**Dihydroorotic acid**

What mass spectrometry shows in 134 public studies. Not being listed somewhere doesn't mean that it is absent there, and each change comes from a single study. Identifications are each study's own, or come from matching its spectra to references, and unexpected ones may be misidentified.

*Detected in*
infected red blood cells (Plasmodium falciparum with Homo sapiens) | 13 studies
blood plasma (Homo sapiens) | 12 studies
blood serum (Homo sapiens) | 5 studies
feces (Homo sapiens) | 5 studies
blood plasma (Mus musculus) | 4 studies
kidney (Mus musculus) | 4 studies
liver (Mus musculus) | 4 studies
blood serum (Mus musculus) | 4 studies
urine (Homo sapiens) | 3 studies
cultured cells (Saccharomyces cerevisiae) | 3 studies
L1 larva (Caenorhabditis elegans) | 2 studies
pancreas (Homo sapiens) | 2 studies
HEK293 cells (Homo sapiens) | 2 studies
red blood cells (Homo sapiens) | 2 studies
cecal contents (Mus musculus) | 2 studies
retina (Mus musculus) | 2 studies
cecum (Mus musculus) | 2 studies
heart (Mus musculus) | 2 studies
eggs (Aedes albopictus) | 1 study
merozoites (Babesia divergens) | 1 study
cultured cells (Candida albicans) | 1 study
blood serum (Canis lupus familiaris) | 1 study
liver (Danio rerio) | 1 study
cultured cells (Escherichia coli) | 1 study
edible part (Glycine max) | 1 study
prostate (Homo sapiens) | 1 study
blood serum (Homo sapiens with Plasmodium falciparum) | 1 study
fibroblasts (Homo sapiens) | 1 study
HK-2 cells (Homo sapiens) | 1 study
786-O cells (Homo sapiens) | 1 study
786-M1A cells (Homo sapiens) | 1 study
786-M2A cells (Homo sapiens) | 1 study
HOG cells (Homo sapiens) | 1 study
midbrain organoids (Homo sapiens) | 1 study
UOK262 cells (Homo sapiens) | 1 study
left ventricle (Homo sapiens) | 1 study
prostate tumor xenograft (Homo sapiens with Mus musculus) | 1 study
multiple myeloma cells (Homo sapiens) | 1 study
liver (Homo sapiens) | 1 study
primary tumor (Homo sapiens) | 1 study
metastatic tumor (Homo sapiens) | 1 study
skin-derived cells (Homo sapiens) | 1 study
U2OS cells (Homo sapiens) | 1 study
lymphoblastoid cells (Homo sapiens) | 1 study
lung tumor (Homo sapiens) | 1 study
MIA PaCa-2 cells (Homo sapiens) | 1 study
red blood cells (Homo sapiens with Plasmodium falciparum) | 1 study
SEM cells (Homo sapiens) | 1 study
natural killer cells (Homo sapiens) | 1 study
IMR-90 cells (Homo sapiens) | 1 study
HEK293T cells (Homo sapiens) | 1 study
clear cell renal cell carcinoma (Homo sapiens) | 1 study
kidney (Homo sapiens) | 1 study
lymphoblastoid cell lines (Homo sapiens) | 1 study
neural progenitor cells (Homo sapiens) | 1 study
NALM-6 cells (Homo sapiens) | 1 study
REH cells (Homo sapiens) | 1 study
edible part (Lactuca sativa) | 1 study
liver (Macaca fascicularis) | 1 study
blood serum (Macaca fascicularis) | 1 study
hepatic portal vein serum (Macaca fascicularis) | 1 study
induced pluripotent stem cells (Mus musculus) | 1 study
embryonic stem cells (Mus musculus) | 1 study
NIH-3T3 cells (Mus musculus) | 1 study
cecal contents (Mus musculus with Clostridioides difficile) | 1 study
feces (Mus musculus) | 1 study
kidney cortex (Mus musculus) | 1 study
CD8+ T cells (Mus musculus) | 1 study
skeletal muscle (Mus musculus) | 1 study
soft tissue sarcoma (Mus musculus) | 1 study
blood plasma (Mus musculus with Plasmodium chabaudi) | 1 study
retinal pigment epithelium (Mus musculus) | 1 study
CD4+ T cells (Mus musculus) | 1 study
cecum (Mus musculus with Escherichia coli) | 1 study
hematopoietic stem and progenitor cells (Mus musculus) | 1 study
intestinal epithelial cells (Mus musculus) | 1 study
Fh1fl/fl cells (Mus musculus) | 1 study
Fh1-/- cells (Mus musculus) | 1 study
kidney epithelial cells (Mus musculus) | 1 study
lung (Mus musculus) | 1 study
bone marrow-derived macrophages (Mus musculus) | 1 study
cultured kidney cells (Mus musculus) | 1 study
fetal brain (Mus musculus) | 1 study
fetal heart (Mus musculus) | 1 study
fetal liver (Mus musculus) | 1 study
placenta (Mus musculus) | 1 study
colon mucosa (Mus musculus) | 1 study
bladder (Mus musculus) | 1 study
spleen (Mus musculus) | 1 study
thymus (Mus musculus) | 1 study
microglia (Mus musculus) | 1 study
urine (Mus musculus) | 1 study
Pfa1 cells (Mus musculus) | 1 study
lung tumor-derived cell lines (Mus musculus) | 1 study
MPNST cell lines (Mus musculus) | 1 study
astrocytes (Mus musculus) | 1 study
small cell lung cancer cells (Mus musculus) | 1 study
T cells (Mus musculus) | 1 study
edible part (Ocimum basilicum) | 1 study
edible part (Olea europaea) | 1 study
rumen fluid (Ovis aries) | 1 study
cultured cells (Plasmodium falciparum) | 1 study
infected red blood cells (Plasmodium falciparum) | 1 study
brain (Rattus norvegicus) | 1 study
right ventricle (Rattus norvegicus) | 1 study
cerebral cortex (Rattus norvegicus) | 1 study
blood plasma (Rattus norvegicus) | 1 study
INS-1 832/13 cells (Rattus norvegicus) | 1 study
edible part (Spinacia oleracea) | 1 study
cultured cells (Staphylococcus aureus) | 1 study
flag leaf (Triticum aestivum) | 1 study
feces (microbial community with Homo sapiens) | 1 study

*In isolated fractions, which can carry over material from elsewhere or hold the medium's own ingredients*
cultured cells, culture medium (Acutalibacter muris) | 1 study
cultured cells, culture medium (Bacteroides caecimuris) | 1 study
cultured cells, culture medium (Blautia coccoides) | 1 study
cultured cells, culture medium (Clostridium innocuum) | 1 study
cultured cells, culture medium (Enterocloster clostridioformis) | 1 study
cultured cells, culture medium (Flavonifractor plautii) | 1 study
cardiac fibroblasts, culture medium (Homo sapiens) | 1 study
erythrocyte culture medium, culture medium (Homo sapiens) | 1 study
cultured cells, culture medium (Muribaculum intestinale) | 1 study
heart interstitial fluid, interstitial fluid (Mus musculus) | 1 study
kidney interstitial fluid, interstitial fluid (Mus musculus) | 1 study
liver interstitial fluid, interstitial fluid (Mus musculus) | 1 study
lung interstitial fluid, interstitial fluid (Mus musculus) | 1 study
culture medium (Mus musculus) | 1 study

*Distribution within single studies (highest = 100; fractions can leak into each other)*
Mus musculus: liver 100, heart 73, kidney 59, lung 20
Homo sapiens: 786-M2A cells 100, 786-O cells 65, HK-2 cells 61, 786-M1A cells 34

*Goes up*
human 143B osteosarcoma cells; antimycin and myxothiazol (24 h) vs ethanol vehicle, in wild-type cells: 840× (n=3)
human 786-M2A clear cell renal carcinoma metastatic cells cultured in Plasmax with 2.5% FBS vs human HK2 renal proximal tubule epithelial cells cultured in Plasmax with 2.5% FBS; 786-M2A ccRCC cells vs HK2 renal epithelial cells: 1.7× (n=12)
human 786-O clear cell renal carcinoma cells cultured in Plasmax with 2.5% FBS vs human HK2 renal proximal tubule epithelial cells cultured in Plasmax with 2.5% FBS; 786-O ccRCC cells vs HK2 renal epithelial cells: 1.7× (n=12)
blood plasma of obese adults vs blood plasma of lean adults without neuropathy; obesity without neuropathy vs lean controls: 2.8× (n=43)
plasma from adult humans; cardiogenic shock vs ambulatory controls: 1.7× (n=19)
serum of patients tested for SARS-CoV-2; moderate COVID-19 vs SARS-CoV-2 negative: 2.8× (n=15)
luminal contents of the colon of C57BL/6 mice; amoxicillin vs vehicle: 2.5× (n=5)
trophozoite-stage Plasmodium falciparum 3D7 parasites in cultured human red blood cells; atovaquone vs DMSO: 77× (n=4)
culture supernatant of Clostridium innocuum grown anaerobically in modified BHI broth vs uninoculated modified BHI broth processed like culture supernatants; Clostridium innocuum culture vs uninoculated medium: 27× (n=4)
culture supernatant of Bacteroides caecimuris grown anaerobically in modified BHI broth vs uninoculated modified BHI broth processed like culture supernatants; Bacteroides caecimuris culture vs uninoculated medium: 16× (n=4)
culture supernatant of Acutalibacter muris grown anaerobically in modified BHI broth vs uninoculated modified BHI broth processed like culture supernatants; Acutalibacter muris culture vs uninoculated medium: 5× (n=4)
culture supernatant of Muribaculum intestinale grown anaerobically in modified BHI broth vs uninoculated modified BHI broth processed like culture supernatants; Muribaculum intestinale culture vs uninoculated medium: 4.6× (n=4); this study has 3 more such comparisons
flag leaves of bread wheat cultivar Sonalika; high temperature vs control temperature, 7 days: 1.5× (n=6)
human HOG oligodendroglioma cells expressing empty vector; BAY 2402234 vs DMSO, in empty-vector cells: 780× (n=8)
human HOG oligodendroglioma cells expressing IDH1 R132H; BAY 2402234 vs DMSO, in IDH1 R132H cells: 620× (n=8)
Plasmodium falciparum 3D7-infected human red blood cells in culture; atovaquone (10 nM, 2.5 h) vs untreated: 9.7× (n=11)
trophozoite-stage Plasmodium falciparum-infected human red blood cells; atovaquone (10x IC50, 2.5 h) vs untreated, drug-sensitive D6 strain: 20× (n=3)
MACS-purified trophozoite-stage Plasmodium falciparum-infected red blood cells from culture; atovaquone (10x IC50, 2.5 h) vs untreated: 39× (n=3)
MACS-purified trophozoite-stage Plasmodium falciparum-infected red blood cells from culture; CK-2-68 (10x IC50, 2.5 h) vs untreated: 47× (n=3)
MACS-purified trophozoite-stage Plasmodium falciparum-infected red blood cells from culture; RYL-552 (10x IC50, 2.5 h) vs untreated: 10× (n=3)
MACS-purified trophozoite-stage Plasmodium falciparum 3D7-infected human red blood cells; atovaquone (10x IC50, 2.5 h) vs untreated: 26× (n=3)
purified 3D7 Plasmodium falciparum-infected human red blood cells; MMV1578884 (10x IC50, 2.5 h) vs no drug: 6.3× (n=3)
magnet-purified trophozoite-stage Plasmodium falciparum 3D7-infected human red blood cells; compound 25 vs DMSO: 11× (n=4)
magnet-purified trophozoite-stage Plasmodium falciparum 3D7-infected human red blood cells; atovaquone vs DMSO: 84× (n=4)
magnetically purified Plasmodium falciparum 3D7-infected red blood cells; atovaquone (10x IC50, 2.5 h) vs no drug: 14× (n=3)
MACS-purified trophozoite-stage Plasmodium falciparum 3D7 infected red blood cells; atovaquone (10x IC50, 2.5 h) vs no drug: 35× (n=3)
MACS-purified trophozoite-stage Plasmodium falciparum Dd2 infected red blood cells; atovaquone (10x IC50, 2.5 h) vs no drug: 52× (n=3)
magnet-purified Plasmodium falciparum 3D7-infected human red blood cells; atovaquone (10 nM, 2.5 h) vs DMSO: 33× (n=3, technical repeats)
MACS-purified Plasmodium falciparum 3D7 infected human red blood cells at about 24 h post-invasion; atovaquone vs DMSO control: 8.1× (n=9)
intestinal epithelial cells from the proximal small intestine of adult Dars2 fl/fl mice; Dars2 knockout vs control, both Dars2 fl/fl mice given tamoxifen: 7.2× (n=8)
Fh1 floxed mouse kidney epithelial cells expressing Cas9; Fh1 knockout vs Fh1 floxed, both with Cas9 only: 1.5× (n=3)
whole 7-day-old zebrafish larvae; ndufs2-/- vs wild type: quantified only in ndufs2 mutant (n=3)
human MOLT16 leukemia cells; BCS vs vehicle: 4.1× (n=3)
human NALM6 leukemia cells; BCS vs vehicle: 170× (n=3)
human NALM6 B-cell acute lymphoblastic leukemia cells; BCS copper chelation (6-8 days) vs vehicle: 27× (n=3)
human REH leukemia cells; BCS vs vehicle: 85× (n=3)
human SEM leukemia cells expressing RFP; SLC31A1 knockout vs control intergenic sgRNA, both expressing RFP: 12× (n=3)
human SEM leukemia cells expressing RFP; 50 uM BCS for 14 days vs vehicle, in RFP-expressing cells: 11× (n=3)
human SEM leukemia cells overexpressing AOX; 50 uM BCS for 14 days vs vehicle, in AOX-overexpressing cells: 2.4× (n=3)
human SEM leukemia cells; BCS vs vehicle: 13× (n=3)
human SEM leukemia cells expressing Cas9 and an SLC31A1-targeting sgRNA vs human SEM leukemia cells expressing Cas9 and a control intergenic sgRNA; SLC31A1 knockout vs control sgRNA, both vehicle: 2.4× (n=3)
human SEM leukemia cells; BCS vs vehicle: 35× (n=3)
human SEM B-cell acute lymphoblastic leukemia cells; BCS copper chelation (6-8 days) vs vehicle: 14× (n=3)
human U2OS osteosarcoma cells with AP20187-dimerizable PERK; AP20187 4 h vs vehicle, ATF4 knockout: 1.7× (n=3)
human U2OS osteosarcoma cells with AP20187-dimerizable PERK; AP20187 24 h vs vehicle, ATF4 knockout: 1.7× (n=3)

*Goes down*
primary astrocytes cultured from cortex and hippocampus of postnatal wild-type mice; IL-1α plus S3QEL1.2 vs IL-1α alone: 2.2× (n=4)
plasma from adult humans; septic shock vs cardiogenic shock: 2.3× (n=19)
bone marrow-derived macrophages from mice, cultured with L929-conditioned medium; LPS priming and ATP stimulation vs untreated: 2.5× (n=4)
human cultured cells stably transduced with lentivirus; Noxa knockdown vs control lentivirus: 1.8× (n=3)
trophozoite-stage Plasmodium falciparum 3D7 parasites in cultured human red blood cells; MMV000073 vs DMSO: 1.6× (n=4)
culture supernatant of Enterococcus faecalis grown anaerobically in modified BHI broth vs uninoculated modified BHI broth processed like culture supernatants; Enterococcus faecalis culture vs uninoculated medium: 2× (n=4)
culture supernatant of Akkermansia muciniphila grown anaerobically in modified BHI broth vs uninoculated modified BHI broth processed like culture supernatants; Akkermansia muciniphila culture vs uninoculated medium: 2.6× (n=4)
luminal contents of the distal small intestine of C57BL/6 mice; amoxicillin vs vehicle: 1.5× (n=6)
11-day-old eggs of Aedes albopictus; diapause-inducing short-day vs diapause-averting long-day photoperiod: 1.9× (n=4)
culture supernatant of human A+ erythrocyte cultures; Babesia divergens infection vs uninfected: 310× (n=5)
human HEK293 cells grown in DMEM with 10% dialyzed FBS; 20 mM N-methyl-arginine vs PBS vehicle, in sgTomato control cells: 3.6× (n=3)
magnetically enriched Plasmodium falciparum 3D7-infected human red blood cells in culture; MMV019721 (10x IC50, 2.5 h) vs untreated: 1.9× (n=6)
magnetically enriched Plasmodium falciparum 3D7-infected human red blood cells in culture; MMV084978 (10x IC50, 2.5 h) vs untreated: 2.7× (n=6)
MACS-purified trophozoite-stage Plasmodium falciparum 3D7-infected human red blood cells; MLN0128 (10x IC50, 2.5 h) vs untreated: 3.5× (n=3)
purified 3D7 Plasmodium falciparum-infected human red blood cells; halofuginone (10x IC50, 2.5 h) vs no drug: 2.2× (n=3)
purified 3D7 Plasmodium falciparum-infected human red blood cells; MMV1081413 (10x IC50, 2.5 h) vs no drug: 1.7× (n=3)
magnet-purified Plasmodium falciparum 3D7-infected human red blood cells; tadalafil analogue compound 19 (10x IC50, 2.5 h) vs DMSO: 2.7× (n=3, technical repeats)
human MOLT16 leukemia cells; BCS plus copper chloride vs BCS alone: 3.4× (n=3)
human NALM6 leukemia cells; BCS plus copper chloride vs BCS alone: 200× (n=3)
Pfa1 mouse embryonic fibroblast cells; tamoxifen plus ferrostatin-1 vs tamoxifen alone (48 h): 2.5× (n=5)
human A+ erythrocyte cultures (pellets); Babesia divergens infection vs uninfected: 49× (n=3)
human SEM leukemia cells overexpressing AOX vs human SEM leukemia cells expressing RFP; AOX overexpression vs RFP, both treated with 50 uM BCS: 67× (n=3)
human SEM leukemia cells; pyruvate and uridine supplementation vs none, both with 50 uM BCS: 14× (n=3)
human SEM leukemia cells; pyruvate and uridine vs vehicle: 13× (n=3)
human SEM leukemia cells expressing Cas9 and a control intergenic sgRNA; pyruvate and uridine vs vehicle, in control sgRNA cells: 9× (n=3)
human SEM leukemia cells expressing Cas9 and an SLC31A1-targeting sgRNA; pyruvate and uridine vs vehicle, in SLC31A1 knockout cells: 33× (n=3)
human SEM leukemia cells; inosine and uridine vs vehicle: 4.9× (n=3)
human SEM B-cell acute lymphoblastic leukemia cells; 6-mercaptopurine (24 h) vs none, both with BCS: 3.4× (n=3)
CD3/CD28-activated OT-1 T cells from mouse splenocytes; E8I-Cre ATF4 transgene expression vs no-Cre control: 4.4× (n=4)
urine of adult male Swiss Webster mice; conventional microbiota vs germ-free: 1.9× (n=3)

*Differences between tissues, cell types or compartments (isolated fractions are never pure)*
Mus musculus; kidney vs heart: 1.7× lower (n=8)
Mus musculus; lung vs heart: 3.5× lower (n=7)
Mus musculus interstitial fluid; lung vs heart interstitial fluid: 1.6× lower (n=8)